Title: Glycine max GLYMA_06G283900 – Seed biotin-containing protein SBP65 [A0A0R0JWF4]

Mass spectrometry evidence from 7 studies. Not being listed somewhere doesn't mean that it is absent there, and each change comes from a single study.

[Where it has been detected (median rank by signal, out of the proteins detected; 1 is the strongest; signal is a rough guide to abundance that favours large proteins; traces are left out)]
- tofu [rank 23 of 1300 (1 study)]
- alternative protein food [rank 53 of 4300 (1 study)]
- tempeh (microbial community with Glycine max) [rank 36 of 1100 (1 study)]
- seed [rank 72 of 1800 (2 studies, 46 to 98)]
- miso (microbial community with Glycine max) [rank 120 of 1200 (1 study)]
- soy milk [rank 75 of 160 (1 study)]
- radicle [rank 1400 of 3100 (1 study)]

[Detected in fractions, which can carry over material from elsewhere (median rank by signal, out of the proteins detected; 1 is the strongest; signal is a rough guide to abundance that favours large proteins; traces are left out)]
- seed, protein isolate [rank 24 of 220 (1 study)]

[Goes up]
- radicles of germinating soybean seeds | 50 mM CaCl2 vs water | 2.8x (n=3)